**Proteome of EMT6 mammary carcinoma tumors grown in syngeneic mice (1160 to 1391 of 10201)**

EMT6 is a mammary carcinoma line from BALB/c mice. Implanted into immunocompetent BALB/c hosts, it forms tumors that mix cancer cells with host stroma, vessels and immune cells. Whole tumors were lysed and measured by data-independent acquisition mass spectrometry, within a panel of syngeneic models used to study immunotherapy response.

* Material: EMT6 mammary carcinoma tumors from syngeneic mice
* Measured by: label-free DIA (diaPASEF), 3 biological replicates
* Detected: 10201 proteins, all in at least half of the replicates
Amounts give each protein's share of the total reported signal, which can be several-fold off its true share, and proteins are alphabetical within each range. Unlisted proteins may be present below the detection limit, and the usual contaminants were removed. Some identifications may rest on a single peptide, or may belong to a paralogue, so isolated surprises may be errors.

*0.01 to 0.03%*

| symbol | protein name |
| --- | --- |
| Abcf2 | ATP-binding cassette sub-family F member 2 |
| Acaa2 | 3-ketoacyl-CoA thiolase, mitochondrial |
| Acad9 | Complex I assembly factor ACAD9, mitochondrial |
| Acads | Short-chain specific acyl-CoA dehydrogenase, mitochondrial |
| Acsl3 | Fatty acid CoA ligase Acsl3 |
| Acsl6 | Long-chain-fatty-acid--CoA ligase 6 |
| Actl6a | Actin-like protein 6A |
| Add3 | Gamma-adducin |
| Adpgk | ADP-dependent glucokinase |
| Adrm1 | Proteasomal ubiquitin receptor ADRM1 |
| Aebp1 | Adipocyte enhancer-binding protein 1 |
| Agps | Alkyldihydroxyacetonephosphate synthase, peroxisomal |
| Ahcyl2 | Putative adenosylhomocysteinase 3 |
| Aldh1a2 | Retinal dehydrogenase 2 |
| Aldh1l2 | Mitochondrial 10-formyltetrahydrofolate dehydrogenase |
| Aldh3a2 | Aldehyde dehydrogenase family 3 member A2 |
| Alg5 | Dolichyl-phosphate beta-glucosyltransferase |
| Ambp | Protein AMBP |
| Ank1 | Ankyrin-1 |
| Ap2m1 | AP-2 complex subunit mu |
| Apmap | Adipocyte plasma membrane-associated protein |
| Apool | MICOS complex subunit Mic27 |
| Arf6 | ADP-ribosylation factor 6 |
| Arg1 | Arginase-1 |
| Arhgap1 | Rho GTPase-activating protein 1 |
| Arhgef2 | Rho guanine nucleotide exchange factor 2 |
| Arl8b | ADP-ribosylation factor-like protein 8B |
| Arpc5l | Actin-related protein 2/3 complex subunit 5-like protein |
| Bax | Apoptosis regulator BAX |
| Bzw1 | eIF5-mimic protein 2 |
| C4b | Complement C4-B |
| Ca2 | Carbonic anhydrase 2 |
| Camk2b | Calcium/calmodulin-dependent protein kinase type II subunit beta |
| Camk2d | Calcium/calmodulin-dependent protein kinase type II subunit delta |
| Card9 | Caspase recruitment domain-containing protein 9 |
| Casp6 | Caspase-6 |
| Cdc42bpg | Serine/threonine-protein kinase MRCK gamma |
| Cdipt | CDP-diacylglycerol--inositol 3-phosphatidyltransferase |
| Cers2 | Ceramide synthase 2 |
| Cfb | Complement factor B |
| Chil3 | Chitinase-like protein 3 |
| Clic4 | Chloride intracellular channel protein 4 |
| Cmpk1 | UMP-CMP kinase |
| Cnih4 | Protein cornichon homolog 4 |
| Cope | Coatomer subunit epsilon |
| Coro1c | Coronin-1C |
| Cox7b | Cytochrome c oxidase subunit 7B, mitochondrial |
| Cpne1 | Copine-1 |
| Cpt1a | Carnitine O-palmitoyltransferase 1, liver isoform |
| Crebzf | CREB/ATF bZIP transcription factor |
| Csk | Tyrosine-protein kinase CSK |
| Csnk2b | Casein kinase II subunit beta |
| Cst3 | Cystatin-C |
| Ctnnd1 | Catenin delta-1 |
| Ctps2 | CTP synthase 2 |
| Ctsz | Cathepsin Z |
| Cyfip1 | Cytoplasmic FMR1-interacting protein 1 |
| Dab2ip | Disabled homolog 2-interacting protein |
| Dazap1 | DAZ-associated protein 1 |
| Dcn | Decorin |
| Ddt | D-dopachrome decarboxylase |
| Ddx19a | ATP-dependent RNA helicase DDX19A |
| Ddx24 | ATP-dependent RNA helicase DDX24 |
| Decr1 | 2,4-dienoyl-CoA reductase [(3E)-enoyl-CoA-producing], mitochondrial |
| Dek | Protein DEK |
| Derl1 | Derlin-1 |
| Dnajb1 | DnaJ homolog subfamily B member 1 |
| Dnajc3 | DnaJ homolog subfamily C member 3 |
| Dnm1l | Dynamin-1-like protein |
| Dpy30 | Protein dpy-30 homolog |
| Edc4 | Enhancer of mRNA-decapping protein 4 |
| Eif2a | Eukaryotic translation initiation factor 2A |
| Eif4e | Eukaryotic translation initiation factor 4E |
| Eif5b | Eukaryotic translation initiation factor 5B |
| Elapor1 | Endosome/lysosome-associated apoptosis and autophagy regulator 1 |
| Emd | Emerin |
| Etfdh | Electron transfer flavoprotein-ubiquinone oxidoreductase, mitochondrial |
| Fah | Fumarylacetoacetase |
| FAM120A | Constitutive coactivator of PPAR-gamma-like protein 1 |
| Fcgr1 | High affinity immunoglobulin gamma Fc receptor I |
| Fen1 | Flap endonuclease 1 |
| Fermt3 | Fermitin family homolog 3 |
| Fkbp5 | Peptidyl-prolyl cis-trans isomerase FKBP5 |
| Flot1 | Flotillin-1 |
| Galnt7 | N-acetylgalactosaminyltransferase 7 |
| Gbp3 | Guanylate-binding protein 3 |
| Gdi1 | Rab GDP dissociation inhibitor alpha |
| Gfpt1 | Glutamine--fructose-6-phosphate aminotransferase [isomerizing] 1 |
| Ghitm | Growth hormone-inducible transmembrane protein |
| Glrx | Glutaredoxin-1 |
| Gnaq | Guanine nucleotide-binding protein G(q) subunit alpha |
| Gorasp2 | Golgi reassembly-stacking protein 2 |
| Hdgf | Hepatoma-derived growth factor |
| Hibadh | 3-hydroxyisobutyrate dehydrogenase, mitochondrial |
| Hmgcs1 | Hydroxymethylglutaryl-CoA synthase, cytoplasmic |
| Hmox1 | Heme oxygenase 1 |
| Hmox2 | Heme oxygenase 2 |
| Hspa4l | Heat shock 70 kDa protein 4L |
| Hspb3 | Heat shock protein beta-3 |
| Ide | Insulin-degrading enzyme |
| Idh3g | Isocitrate dehydrogenase [NAD] subunit gamma 1, mitochondrial |
| Ifi35 | Interferon-induced 35 kDa protein homolog |
| Igkc | Immunoglobulin kappa constant |
| Impdh2 | Inosine-5'-monophosphate dehydrogenase 2 |
| Irgm1 | Immunity-related GTPase family M protein 1 |
| Isyna1 | Inositol-3-phosphate synthase 1 |
| Itih2 | Inter-alpha-trypsin inhibitor heavy chain H2 |
| Kmt2d | Histone-lysine N-methyltransferase 2D |
| Krt19 | Keratin, type I cytoskeletal 19 |
| Lamtor1 | Ragulator complex protein LAMTOR1 |
| Letm1 | Mitochondrial proton/calcium exchanger protein |
| Lgals9 | Galectin-9 |
| Lmf2 | Lipase maturation factor 2 |
| Lsp1 | Lymphocyte-specific protein 1 |
| Lxn | Latexin |
| Ly6e | Lymphocyte antigen 6E |
| Magoh/Magohb | Protein mago nashi homolog |
| Man2b1 | Lysosomal alpha-mannosidase |
| Mapre1 | Microtubule-associated protein RP/EB family member 1 |
| Mars1 | Methionine--tRNA ligase, cytoplasmic |
| Mcm2 | DNA replication licensing factor MCM2 |
| Mcm3 | DNA replication licensing factor MCM3 |
| Mcm4 | DNA replication licensing factor MCM4 |
| Mcm5 | DNA replication licensing factor MCM5 |
| Mcm6 | DNA replication licensing factor MCM6 |
| Me2 | NAD-dependent malic enzyme, mitochondrial |
| Mgst1 | Microsomal glutathione S-transferase 1 |
| Mlkl | Mixed lineage kinase domain-like protein |
| Mob1a | MOB kinase activator 1A |
| Mtatp8 | ATP synthase F(0) complex subunit 8 |
| Mtx1 | Metaxin-1 |
| Mydgf | Myeloid-derived growth factor |
| Nampt | Nicotinamide phosphoribosyltransferase |
| Nasp | Nuclear autoantigenic sperm protein |
| Ndufa10 | NADH dehydrogenase [ubiquinone] 1 alpha subcomplex subunit 10, mitochondrial |
| Ndufa4 | Cytochrome c oxidase subunit NDUFA4 |
| Ndufa8 | NADH dehydrogenase [ubiquinone] 1 alpha subcomplex subunit 8 |
| Nedd4l | E3 ubiquitin-protein ligase NEDD4-like |
| Niban1 | Protein Niban 1 |
| Nolc1 | Nucleolar and coiled-body phosphoprotein 1 |
| Nptn | Neuroplastin |
| Nqo1 | NAD(P)H dehydrogenase [quinone] 1 |
| Nrdc | Nardilysin |
| Nsdhl | Sterol-4-alpha-carboxylate 3-dehydrogenase, decarboxylating |
| Ntmt1 | N-terminal Xaa-Pro-Lys N-methyltransferase 1 |
| Nucb2 | Nucleobindin-2 |
| Nudt21 | Cleavage and polyadenylation specificity factor subunit 5 |
| P3h1 | Prolyl 3-hydroxylase 1 |
| Palld | Palladin |
| Pdgfrb | Platelet-derived growth factor receptor beta |
| Pfdn6 | Prefoldin subunit 6 |
| Pi4ka | Phosphatidylinositol 4-kinase alpha |
| Pias4 | E3 SUMO-protein ligase PIAS4 |
| Plau | Urokinase-type plasminogen activator |
| Plgrkt | Plasminogen receptor (KT) |
| Pltp | Phospholipid transfer protein |
| Plxnb2 | Plexin-B2 |
| Pmpca | Mitochondrial-processing peptidase subunit alpha |
| Ppp1cb | Serine/threonine-protein phosphatase PP1-beta catalytic subunit |
| Ppp1r18 | Phostensin |
| Ppp2r2a | Serine/threonine-protein phosphatase 2A 55 kDa regulatory subunit B alpha isoform |
| Ppp3cb | Serine/threonine-protein phosphatase 2B catalytic subunit beta isoform |
| Praf2 | PRA1 family protein 2 |
| Prelp | Prolargin |
| Prkar1a | cAMP-dependent protein kinase type I-alpha regulatory subunit |
| Psmb6 | Proteasome subunit beta type-6 |
| Psmc5 | 26S proteasome regulatory subunit 8 |
| Psmd14 | 26S proteasome non-ATPase regulatory subunit 14 |
| Ptpa | Serine/threonine-protein phosphatase 2A activator |
| Rab22a | Ras-related protein Rab-22A |
| Rab32 | Ras-related protein Rab-32 |
| Rab8b | Ras-related protein Rab-8B |
| Ralb | Ras-related protein Ral-B |
| Rap2a | Ras-related protein Rap-2a |
| Rbbp9 | Serine hydrolase RBBP9 |
| Rbm39 | RNA-binding protein 39 |
| Rbms1 | RNA-binding motif, single-stranded-interacting protein 1 |
| Rcc1 | Regulator of chromosome condensation |
| Rer1 | Protein RER1 |
| Rpl38 | Large ribosomal subunit protein eL38 |
| Rps27l | Small ribosomal subunit protein eS27-like |
| Rras | Ras-related protein R-Ras |
| Rtcb | RNA-splicing ligase RtcB homolog |
| S100a11 | Protein S100-A11 |
| S100a13 | Protein S100-A13 |
| Sbno1 | Protein strawberry notch homolog 1 |
| Sdhd | Succinate dehydrogenase [ubiquinone] cytochrome b small subunit, mitochondrial |
| Sec23b | Protein transport protein Sec23B |
| Sec62 | Translocation protein SEC62 |
| Septin2 | Septin-2 |
| Sf3b6 | Splicing factor 3B subunit 6 |
| Slc1a5 | Neutral amino acid transporter B(0) |
| Slc30a4 | Probable proton-coupled zinc antiporter SLC30A4 |
| Smarca5 | SWI/SNF-related matrix-associated actin-dependent regulator of chromatin subfamily A member 5 |
| Smurf1 | E3 ubiquitin-protein ligase SMURF1 |
| Snx15 | Sorting nexin-15 |
| Snx3 | Sorting nexin-3 |
| Snx5 | Sorting nexin-5 |
| Snx6 | Sorting nexin-6 |
| Srprb | Signal recognition particle receptor subunit beta |
| Srsf10 | Serine/arginine-rich splicing factor 10 |
| Srsf9 | Serine/arginine-rich splicing factor 9 |
| Stoml2 | Stomatin-like protein 2, mitochondrial |
| Sugt1 | Protein SGT1 homolog |
| Supt16h | FACT complex subunit SPT16 |
| Sypl1 | Synaptophysin-like protein 1 |
| Syt5 | Synaptotagmin-5 |
| Tagln3 | Transgelin-3 |
| Thrap3 | Thyroid hormone receptor-associated protein 3 |
| Thrb | Thyroid hormone receptor beta |
| Timm8a1 | Mitochondrial import inner membrane translocase subunit Tim8 A |
| Tmem14c | Transmembrane protein 14C |
| Tmem214 | Transmembrane protein 214 |
| Tnpo2 | Transportin-2 |
| Tpr | Nucleoprotein TPR |
| Trp53i11 | Tumor protein p53-inducible protein 11 |
| Tubb1 | Tubulin beta-1 chain |
| Txndc12 | Thioredoxin domain-containing protein 12 |
| U2af1 | Splicing factor U2AF 35 kDa subunit |
| Uba2 | SUMO-activating enzyme subunit 2 |
| Ube2i | SUMO-conjugating enzyme UBC9 |
| Ubqln1 | Ubiquilin-1 |
| Ubxn1 | UBX domain-containing protein 1 |
| Ugp2 | UTP--glucose-1-phosphate uridylyltransferase |
| Upf1 | Regulator of nonsense transcripts 1 |
| Uqcr10 | Cytochrome b-c1 complex subunit 9 |
| Vamp8 | Vesicle-associated membrane protein 8 |
| Vbp1 | Prefoldin subunit 3 |
| Vps4b | Vacuolar protein sorting-associated protein 4B |
| Wls | Protein wntless homolog |
| Yars1 | Tyrosine--tRNA ligase, cytoplasmic |
| Zmpste24 | CAAX prenyl protease 1 homolog |